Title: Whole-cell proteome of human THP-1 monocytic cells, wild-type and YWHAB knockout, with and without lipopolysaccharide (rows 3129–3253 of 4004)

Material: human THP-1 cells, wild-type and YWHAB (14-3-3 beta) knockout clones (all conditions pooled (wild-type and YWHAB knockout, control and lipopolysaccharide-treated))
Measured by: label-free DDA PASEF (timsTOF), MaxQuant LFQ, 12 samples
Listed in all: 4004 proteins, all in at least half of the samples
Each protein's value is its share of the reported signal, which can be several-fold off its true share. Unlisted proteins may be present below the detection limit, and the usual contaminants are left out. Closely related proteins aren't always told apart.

Gene name	Protein	Abundance (ppm)	Detected in
POLR2D	DNA-directed RNA polymerase II subunit RPB4	33	10/12
SH3BP5L	SH3 domain-binding protein 5-like	33	12/12
ANAPC2	Anaphase-promoting complex subunit 2	33	10/12
LIN28B	Protein lin-28 homolog B	33	11/12
WDR33	pre-mRNA 3' end processing protein WDR33	33	12/12
UTP3	Something about silencing protein 10	33	11/12
CDKN2C	Cyclin-dependent kinase 4 inhibitor C	33	12/12
TOLLIP	Toll-interacting protein	33	10/12
MRPL57	Large ribosomal subunit protein mL63	33	6/12
HPF1	Histone PARylation factor 1	33	11/12
MRPL24	Large ribosomal subunit protein uL24m	33	12/12
OGA	Protein O-GlcNAcase	33	12/12
EXOSC7	Exosome complex component RRP42	33	10/12
JAGN1	Protein jagunal homolog 1	33	11/12
ARHGEF18	Rho guanine nucleotide exchange factor 18	33	12/12
ZNF512	Zinc finger protein 512	33	11/12
MSI2	RNA-binding protein Musashi homolog 2	33	9/12
EML2	Echinoderm microtubule-associated protein-like 2	32	12/12
PATL1	Protein PAT1 homolog 1	32	12/12
LRRC41	Leucine-rich repeat-containing protein 41	32	10/12
ABCB10	ATP-binding cassette sub-family B member 10, mitochondrial	32	11/12
NOL11	Nucleolar protein 11	32	12/12
ATP6AP1	V-type proton ATPase subunit S1	32	11/12
RBM6	RNA-binding protein 6	32	12/12
BAIAP2	BAR/IMD domain-containing adapter protein 2	32	12/12
DNAJC19	Mitochondrial import inner membrane translocase subunit TIM14	32	12/12
EPN1	Epsin-1	32	11/12
PBXIP1	Pre-B-cell leukemia transcription factor-interacting protein 1	32	12/12
PRIM2	DNA primase large subunit	32	12/12
POLR1E	DNA-directed RNA polymerase I subunit RPA49	32	11/12
BABAM2	BRISC and BRCA1-A complex member 2	32	12/12
NCF1/NCF1B/NCF1C	Neutrophil cytosol factor 1	32	11/12
POGLUT3	Protein O-glucosyltransferase 3	32	12/12
LY75	Lymphocyte antigen 75	32	12/12
PTPRJ	Receptor-type tyrosine-protein phosphatase eta	32	10/12
FNDC3A	Fibronectin type-III domain-containing protein 3A	32	10/12
CCDC51	Mitochondrial potassium channel	32	11/12
RBM27	RNA-binding protein 27	32	12/12
TIMM10B	Mitochondrial import inner membrane translocase subunit Tim10 B	32	11/12
HMGN5	High mobility group nucleosome-binding domain-containing protein 5	32	9/12
RPP30	Ribonuclease P protein subunit p30	32	12/12
LARS2	Leucine--tRNA ligase, mitochondrial	32	11/12
CTCF	Transcriptional repressor CTCF	32	12/12
SNX9	Sorting nexin-9	32	12/12
UBR3	E3 ubiquitin-protein ligase UBR3	32	11/12
INTS11	Integrator complex subunit 11	32	12/12
RAD9A	Cell cycle checkpoint control protein RAD9A	32	11/12
POLRMT	DNA-directed RNA polymerase, mitochondrial	32	12/12
SHCBP1	SHC SH2 domain-binding protein 1	32	12/12
YARS2	Tyrosine--tRNA ligase, mitochondrial	32	12/12
MRPS16	Small ribosomal subunit protein bS16m	32	12/12
C19orf25	UPF0449 protein C19orf25	32	11/12
HIGD2A	HIG1 domain family member 2A, mitochondrial	31	9/12
EIF4G3	Eukaryotic translation initiation factor 4 gamma 3	31	12/12
CHMP6	Charged multivesicular body protein 6	31	11/12
MOV10	Helicase MOV-10	31	12/12
USP9X	Ubiquitin carboxyl-terminal hydrolase 9X	31	12/12
CHAF1A	Chromatin assembly factor 1 subunit A	31	12/12
E2F4	Transcription factor E2F4	31	11/12
SUZ12	Polycomb protein SUZ12	31	12/12
NUDT19	Acyl-coenzyme A diphosphatase NUDT19	31	12/12
ROCK2	Rho-associated protein kinase 2	31	12/12
SIRPB1	Signal-regulatory protein beta-1	31	12/12
GALE	UDP-glucose 4-epimerase	31	12/12
CCS	Copper chaperone for superoxide dismutase	31	9/12
RPL22L1	Ribosomal protein eL22-like	31	11/12
NELFCD	Negative elongation factor C/D	31	12/12
PPP3R1	Calcineurin subunit B type 1	31	8/12
UNC93B1	Protein unc-93 homolog B1	31	11/12
WDR41	WD repeat-containing protein 41	31	12/12
PRG2	Bone marrow proteoglycan	31	11/12
H2BC26	Histone H2B type 3-B	31	10/12
CLASP1	CLIP-associating protein 1	31	12/12
PLBD2	Putative phospholipase B-like 2	31	11/12
PTTG1IP	Pituitary tumor-transforming gene 1 protein-interacting protein	31	11/12
TSG101	Tumor susceptibility gene 101 protein	31	11/12
CEBPZ	CCAAT/enhancer-binding protein zeta	31	12/12
TFAP4	Transcription factor AP-4	31	11/12
SLC38A2	Sodium-coupled neutral amino acid symporter 2	31	8/12
MTR	Methionine synthase	31	12/12
EIPR1	EARP and GARP complex-interacting protein 1	31	9/12
DHX36	ATP-dependent DNA/RNA helicase DHX36	31	12/12
TBC1D5	TBC1 domain family member 5	31	11/12
RBM7	RNA-binding protein 7	31	11/12
SLC25A12	Electrogenic aspartate/glutamate antiporter SLC25A12, mitochondrial	31	11/12
RBM4B	RNA-binding protein 4B	31	8/12
MLLT1	Protein ENL	31	7/12
PPP2R5E	Serine/threonine-protein phosphatase 2A 56 kDa regulatory subunit epsilon isoform	31	9/12
EIF1B	Eukaryotic translation initiation factor 1b	31	9/12
OTULIN	Ubiquitin thioesterase otulin	31	12/12
PAPSS1	Bifunctional 3'-phosphoadenosine 5'-phosphosulfate synthase 1	31	11/12
FBP1	Fructose-1,6-bisphosphatase 1	31	12/12
MED20	Mediator of RNA polymerase II transcription subunit 20	31	10/12
MORF4L2	Mortality factor 4-like protein 2	31	12/12
DYSF	Dysferlin	31	8/12
FADS1	Acyl-CoA (8-3)-desaturase	31	10/12
MSRB3	Methionine-R-sulfoxide reductase B3	31	12/12
CARD9	Caspase recruitment domain-containing protein 9	30	12/12
SLC12A9	Solute carrier family 12 member 9	30	9/12
KDM4B	Lysine-specific demethylase 4B	30	10/12
VPS33A	Vacuolar protein sorting-associated protein 33A	30	12/12
SIRPA/SIRPB1	Tyrosine-protein phosphatase non-receptor type substrate 1	30	11/12
DCAF13	DDB1- and CUL4-associated factor 13	30	11/12
COA7	Cytochrome c oxidase assembly factor 7	30	12/12
MPC2	Mitochondrial pyruvate carrier 2	30	12/12
BUD23	18S rRNA (guanine-N(7))-methyltransferase	30	10/12
UBR5	E3 ubiquitin-protein ligase UBR5	30	12/12
COMMD4	COMM domain-containing protein 4	30	12/12
POLR1B	DNA-directed RNA polymerase I subunit RPA2	30	12/12
CIP2A	Protein CIP2A	30	12/12
PTER	N-acetyltaurine hydrolase	30	12/12
EIF2D	Eukaryotic translation initiation factor 2D	30	11/12
GINS3	DNA replication complex GINS protein PSF3	30	12/12
SAP30BP	SAP30-binding protein	30	12/12
NCAPG2	Condensin-2 complex subunit G2	30	11/12
ZFYVE16	Zinc finger FYVE domain-containing protein 16	30	10/12
ZNG1A/ZNG1B/ZNG1E/…	Zinc-regulated GTPase metalloprotein activator 1A	30	11/12
ATP6AP2	Renin receptor	30	11/12
SPI1	Transcription factor PU.1	30	12/12
TTC23	Tetratricopeptide repeat protein 23	30	9/12
LIMS1/LIMS2	LIM and senescent cell antigen-like-containing domain protein 1	30	12/12
NUB1	NEDD8 ultimate buster 1	30	10/12
CNOT10	CCR4-NOT transcription complex subunit 10	30	12/12
CENPB	Major centromere autoantigen B	30	11/12
TMEM214	Transmembrane protein 214	30	11/12